# Homo sapiens DDX39A (ATP-dependent RNA helicase DDX39A) (entries 1 to 226 of 905)

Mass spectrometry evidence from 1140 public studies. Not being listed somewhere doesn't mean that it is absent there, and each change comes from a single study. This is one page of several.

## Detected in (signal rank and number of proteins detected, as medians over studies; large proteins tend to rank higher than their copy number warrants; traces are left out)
  HEL cells; no. 24 of 5500 (1 study)
  KM12C cells; no. 29 of 6800 (1 study)
  KM12SM cells; no. 38 of 6700 (1 study)
  SCaBER cells; no. 57 of 5400 (1 study)
  HSC-6 cells; no. 73 of 3200 (1 study)
  OPM-2 cells; no. 160 of 8100 (1 study)
  SCC-25 cells; no. 110 of 3300 (1 study)
  HMy2.C1R cells; no. 180 of 7700 (1 study)
  pheochromocytoma cells; no. 130 of 3600 (1 study)
  LP-1 cells; no. 200 of 8100 (1 study)
  NALM-6 cells; no. 210 of 8100 (1 study)
  NCI-H660 cells; no. 230 of 9500 (1 study)
  LNCaP AI cells; no. 200 of 6700 (1 study)
  CD4+ CAR-T cells; no. 170 of 5100 (1 study)
  CD8+ CAR-T cells; no. 200 of 6400 (1 study)
  KM12L4a cells; no. 190 of 5600 (1 study)
  KBM-7 cells; no. 220 of 7500 (1 study)
  brain microvascular endothelial cells; no. 180 of 4900 (5 studies, 150 to 3600)
  mobilized peripheral blood CD34+ cells; no. 240 of 8300 (1 study)
  MEG-01 cells; no. 230 of 7300 (2 studies, 100 to 350)
  H4 cells; no. 190 of 5100 (1 study)
  activated CD4+ T cells; no. 160 of 3400 (1 study)
  bladder cancer cell lines; no. 190 of 4900 (1 study)
  CHLA-266 cells; no. 150 of 2700 (1 study)
  SF188 cells; no. 150 of 2800 (1 study)
  leukemic stem/progenitor cells; no. 250 of 7800 (1 study)
  induced regulatory T cells; no. 170 of 3500 (1 study)
  SW48 cells; no. 180 of 3400 (1 study)
  colorectal adenoma; no. 220 of 5200 (2 studies, 150 to 300)
  LS174T cells; no. 180 of 3500 (1 study)
  pancreatic β-like cell spheroids; no. 150 of 2400 (1 study)
  ECRF24 cells; no. 190 of 3300 (1 study)
  MOLT-4 cells; no. 240 of 5600 (2 studies, 180 to 300)
  kidney tubules; no. 230 of 5000 (1 study)
  urinary bladder; no. 220 of 4600 (1 study)
  Ramos cells; no. 220 of 4500 (5 studies, 130 to 1700)
  naive pluripotent stem cells; no. 220 of 4300 (1 study)
  C1R cells; no. 160 of 2200 (1 study)
  NCI-H1650 cells; no. 210 of 3300 (1 study)
  RPMI-8226 cells; no. 280 of 6200 (2 studies, 140 to 430)
  BT12 cells; no. 180 of 2400 (1 study)
  Caki-2 cells; no. 220 of 3300 (1 study)
  ReN-derived astrocytes; no. 180 of 2300 (1 study)
  MM.1S cells; no. 320 of 5900 (7 studies, 100 to 1900)
  JJN-3 cells; no. 400 of 8400 (1 study)
  AMO-1 cells; no. 280 of 3900 (2 studies, 150 to 400)
  HCCLM3 cells; no. 340 of 5800 (1 study)
  cortical plate; no. 230 of 2600 (1 study)
  NCI-H929 cells; no. 420 of 8500 (1 study)
  ACHN cells; no. 270 of 3400 (1 study)
  Panc 10.05 cells; no. 360 of 5500 (1 study)
  OV231 cells; no. 430 of 7200 (1 study)
  peripheral blood AML blasts; no. 380 of 5500 (1 study)
  A375R cells; no. 380 of 5600 (1 study)
  blood neutrophils; no. 330 of 4100 (5 studies, 230 to 1600)
  astrocytes; no. 330 of 4000 (3 studies, 170 to 2700)
  HFFF2 cells (Homo sapiens with Human betaherpesvirus 5); no. 440 of 6800 (1 study)
  GSC456 glioblastoma stem cells; no. 450 of 7000 (1 study)
  HT-29 cells; no. 460 of 7100 (6 studies, 75 to 2000)
  epithelial cells; no. 290 of 2900 (1 study)
  KMS-34 cells; no. 380 of 4700 (1 study)
  Merkel cell carcinoma xenograft tumor (Homo sapiens with Mus musculus); no. 580 of 11000 (1 study)
  Jurkat cells; no. 420 of 5600 (17 studies, middle half 330 to 860)
  ventricular zone; no. 290 of 2600 (1 study)
  A431 cells; no. 530 of 7900 (3 studies, 520 to 1100)
  trophectoderm-like cells; no. 570 of 8600 (1 study)
  A673 cells; no. 470 of 5900 (2 studies, 210 to 730)
  U1 cells (Homo sapiens with Human immunodeficiency virus 1); no. 500 of 6400 (1 study)
  diffuse intrinsic pontine glioma cells; no. 320 of 2600 (1 study)
  U-87 MG cells; no. 450 of 5200 (4 studies, 53 to 1400)
  BLM cells; no. 570 of 7700 (1 study)
  C-33 A cells; no. 240 of 1400 (1 study)
  MCF7-TR cells; no. 360 of 3100 (1 study)
  luminal progenitor cells; no. 510 of 5800 (1 study)
  1321N1 cells; no. 700 of 11000 (1 study)
  NCM460 cells; no. 250 of 1300 (1 study)
  A375 cells; no. 510 of 5500 (15 studies, middle half 250 to 1100)
  IMR-32 cells; no. 390 of 3200 (1 study)
  Ewing sarcoma cells; no. 590 of 7300 (1 study)
  HEK293 Flp-In cells; no. 640 of 8400 (1 study)
  low-grade serous ovarian cancer cells; no. 410 of 3400 (1 study)
  OV81.2 cells; no. 600 of 7200 (1 study)
  RD cells; no. 630 of 7700 (2 studies, 170 to 1100)
  OVCAR-3 cells; no. 700 of 8700 (2 studies, 150 to 1200)
  cholangiocytes; no. 650 of 7500 (1 study)
  KARPAS-45 cells; no. 450 of 3400 (1 study)
  K562 cells; no. 600 of 5900 (23 studies, middle half 390 to 760)
  SK-MEL-147 cells; no. 700 of 8000 (1 study)
  HEK293T cells (Homo sapiens with Severe acute respiratory syndrome coronavirus 2); no. 570 of 5200 (1 study)
  PEO1 cells; no. 640 of 6300 (1 study)
  WaGa cells (Homo sapiens with Merkel cell polyomavirus); no. 520 of 4200 (1 study)
  786-O cells; no. 300 of 1400 (2 studies, 220 to 380)
  SiHa cells; no. 320 of 1400 (1 study)
  SW620 cells; no. 680 of 6500 (5 studies, 31 to 890)
  H460 cells; no. 590 of 4800 (2 studies, 570 to 610)
  PC-3 cells; no. 620 of 5200 (11 studies, middle half 230 to 1100)
  AML blasts; no. 610 of 5000 (1 study)
  lymphoma cell lines; no. 840 of 9100 (1 study)
  HPB-ALL cells; no. 500 of 3200 (1 study)
  MV4-11 cells; no. 710 of 6300 (6 studies, 210 to 2300)
  endometrium; no. 570 of 4000 (1 study)
  BT-474 cells; no. 690 of 5800 (4 studies, 120 to 2100)
  tonsil; no. 550 of 3600 (2 studies, 400 to 690)
  prostate; no. 630 of 4700 (2 studies, 210 to 1100)
  cultured cancer cells; no. 840 of 8300 (1 study)
  placenta; no. 470 of 2500 (1 study)
  DAOY cells; no. 720 of 5900 (2 studies, 680 to 770)
  bone marrow; no. 590 of 3800 (2 studies, 120 to 1100)
  LN-229 cells; no. 420 of 2000 (2 studies, 90 to 750)
  BT-20 cells; no. 740 of 6000 (2 studies, 320 to 1200)
  peripheral blood leukemia cells; no. 710 of 5600 (3 studies, 450 to 810)
  Flp-In 293 cells; no. 830 of 7700 (1 study)
  MOLM-13 cells; no. 680 of 4800 (4 studies, 52 to 1300)
  pancreatic cancer cells; no. 770 of 6300 (3 studies, 740 to 2600)
  SK-N-BE(2) cells (Homo sapiens with Human alphaherpesvirus 3); no. 740 of 5600 (1 study)
  Caki-1 cells; no. 480 of 2300 (2 studies, 180 to 770)
  PeTa cells; no. 600 of 3700 (1 study)
  vertebral bone; no. 190 of 360 (1 study)
  NB1 cells; no. 930 of 8300 (2 studies, 200 to 1700)
  colon cancer cells; no. 800 of 6100 (1 study)
  bile duct; no. 700 of 4600 (1 study)
  trophoblast stem cells; no. 680 of 4400 (1 study)
  1BR3-hTERT cells; no. 890 of 7400 (1 study)
  LPS141 cells; no. 850 of 6600 (1 study)
  HLE-B3 cells; no. 710 of 4600 (1 study)
  OCI cells; no. 560 of 2900 (1 study)
  CD34+ bone marrow cells; no. 670 of 4100 (1 study)
  differentiated neural progenitor cells; no. 810 of 5900 (1 study)
  MCF-7 cells; no. 690 of 4200 (35 studies, middle half 480 to 1300)
  monocytes (Homo sapiens with Zika virus); no. 570 of 2800 (1 study)
  SK-MEL-2 cells; no. 860 of 6600 (1 study)
  HSB-2 cells; no. 610 of 3300 (1 study)
  HFFF2 cells; no. 870 of 6700 (1 study)
  OCI-AML5 cells; no. 820 of 5900 (1 study)
  HK-2 cells; no. 730 of 4600 (2 studies, 320 to 1100)
  A549-ACE2 cells (Homo sapiens with Severe acute respiratory syndrome-related coronavirus); no. 820 of 5700 (1 study)
  triple-negative breast cancer cells; no. 520 of 2300 (1 study)
  T cells; no. 680 of 3900 (6 studies, 200 to 1200)
  LS180 cells; no. 1100 of 11000 (1 study)
  HAP1 cells; no. 920 of 7000 (12 studies, middle half 500 to 1200)
  thymus; no. 610 of 3100 (1 study)
  THP-1 cells (Homo sapiens with Semliki Forest virus); no. 780 of 4900 (1 study)
  pancreatic cancer cell lines; no. 660 of 3500 (1 study)
  1411H cells; no. 520 of 2100 (1 study)
  NCI-H2030 cells; no. 850 of 5600 (2 studies, 610 to 1100)
  LUHMES cells; no. 780 of 4700 (2 studies, 760 to 810)
  hematopoietic stem cells; no. 670 of 3500 (1 study)
  SK-MEL-239 cells; no. 780 of 4700 (1 study)
  CD4+ T cells; no. 600 of 2700 (5 studies, 150 to 900)
  ovary; no. 700 of 3600 (2 studies, 550 to 840)
  WM-266-4 cells; no. 580 of 2500 (1 study)
  AC16 cells; no. 940 of 6500 (2 studies, 560 to 1300)
  IMR-90 cells; no. 1000 of 7500 (1 study)
  HL-60 cells; no. 790 of 4600 (6 studies, 640 to 1600)
  OVCAR-8 cells; no. 910 of 6000 (3 studies, 710 to 1100)
  JeKo-1 cells; no. 870 of 5500 (1 study)
  BE(2)-C cells; no. 870 of 5400 (2 studies, 620 to 1100)
  low-density neutrophils; no. 670 of 3200 (1 study)
  GAMG cells; no. 990 of 7000 (2 studies, 230 to 1700)
  A-498 cells; no. 870 of 5300 (2 studies, 280 to 1500)
  KG-1a cells; no. 920 of 6000 (1 study)
  HEL92.1.7 cells; no. 910 of 5800 (1 study)
  NCI-H1975 cells; no. 890 of 5500 (2 studies, 590 to 1200)
  UM-UC-3 cells; no. 770 of 4100 (2 studies, 110 to 1400)
  451Lu cells; no. 760 of 4000 (1 study)
  CCRF-CEM cells; no. 730 of 3600 (1 study)
  EBC-1 cells; no. 860 of 5000 (2 studies, 250 to 1500)
  acute myeloid leukemia cells; no. 800 of 4300 (1 study)
  liver sinusoidal endothelial cells; no. 1000 of 6800 (1 study)
  LM2 cells; no. 1100 of 7400 (1 study)
  MelJuSo cells; no. 880 of 5000 (2 studies, 670 to 1100)
  memory T cells; no. 930 of 5500 (1 study)
  THP-1 macrophages; no. 860 of 4800 (9 studies, middle half 520 to 1200)
  MOLT-16 cells; no. 730 of 3400 (1 study)
  Huh7 xenograft tumor (Homo sapiens with Mus musculus); no. 840 of 4400 (1 study)
  U937 cells; no. 930 of 5400 (6 studies, 750 to 2400)
  T2 cells; no. 870 of 4700 (1 study)
  lymphoblastoid cells; no. 760 of 3600 (2 studies, 270 to 1300)
  iPSC-derived microglia; no. 1000 of 6700 (2 studies, 170 to 1900)
  PSN1 cells; no. 1200 of 8900 (1 study)
  patient-derived glioblastoma cells; no. 820 of 4100 (1 study)
  RH36 cells; no. 830 of 4300 (1 study)
  follicular fluid; no. 400 of 980 (1 study)
  fibroblasts (Homo sapiens with human cytomegalovirus); no. 1000 of 6600 (1 study)
  MIA PaCa-2 cells; no. 910 of 5000 (12 studies, middle half 720 to 1200)
  MDA-MB-435 cells; no. 580 of 2000 (1 study)
  BxPC-3 cells; no. 750 of 3300 (3 studies, 750 to 1400)
  EA.hy926 cells; no. 1200 of 7900 (2 studies, 860 to 1500)
  NCI-H23 cells; no. 960 of 5400 (2 studies, 500 to 1400)
  MUTZ-3 cells; no. 840 of 4200 (1 study)
  gastric cancer cell lines; no. 1100 of 7500 (1 study)
  SK-N-BE(2)-C cells; no. 900 of 4700 (1 study)
  SH-SY5Y cells; no. 1100 of 7000 (15 studies, middle half 820 to 1600)
  ALL-SIL cells; no. 750 of 3300 (1 study)
  pluripotent stem cells; no. 990 of 5600 (1 study)
  A549 cells (Homo sapiens with Human adenovirus C serotype 5); no. 990 of 5600 (1 study)
  UT-7 cells; no. 1000 of 5900 (1 study)
  LNCaP cells; no. 950 of 5100 (6 studies, 180 to 2200)
  prostate cancer cells; no. 890 of 4500 (4 studies, 190 to 1500)
  cardiac microtissues; no. 710 of 2800 (1 study)
  SIG-M5 cells; no. 1000 of 5800 (1 study)
  regulatory T cells; no. 750 of 3100 (1 study)
  HEK293 cells; no. 1000 of 5700 (48 studies, middle half 640 to 1200)
  ML-2 cells; no. 1000 of 5800 (1 study)
  saliva; no. 450 of 1100 (2 studies, 79 to 820)
  HFFF-TERT fibroblasts (Homo sapiens with human cytomegalovirus); no. 1000 of 5800 (1 study)
  CD34+ hematopoietic stem/progenitor cells; no. 1100 of 7000 (1 study)
  HaCaT cells; no. 860 of 3900 (7 studies, 160 to 1900)
  VCaP cells; no. 1100 of 6300 (2 studies, 790 to 1400)
  2102Ep cells; no. 790 of 3200 (1 study)
  frontal cortex; no. 1000 of 5300 (2 studies, 700 to 1300)
  92-1 cells; no. 770 of 2900 (1 study)
  MDA-MB-231 cells; no. 940 of 4400 (34 studies, middle half 720 to 1100)
  HSMM-C3 cells; no. 910 of 4100 (1 study)
  OSU-CLL cells; no. 410 of 840 (1 study)
  LOUCY cells; no. 860 of 3600 (1 study)
  HT-1080 cells; no. 1000 of 5000 (5 studies, 570 to 1500)
  imBMEP-A cells; no. 850 of 3500 (1 study)
  H9 embryonic stem cells; no. 970 of 4600 (1 study)
  KYSE-270 cells; no. 1300 of 8300 (1 study)
  P12-ICHIKAWA cells; no. 840 of 3300 (1 study)
  TEX cells; no. 1200 of 6800 (1 study)
  naive T cells; no. 1100 of 5400 (1 study)
  Hep3B2.1-7 cells; no. 1200 of 6600 (1 study)
  THP-1 cells; no. 970 of 4400 (17 studies, middle half 810 to 1500)
  HEK293T cells; no. 1000 of 5100 (46 studies, middle half 530 to 1400)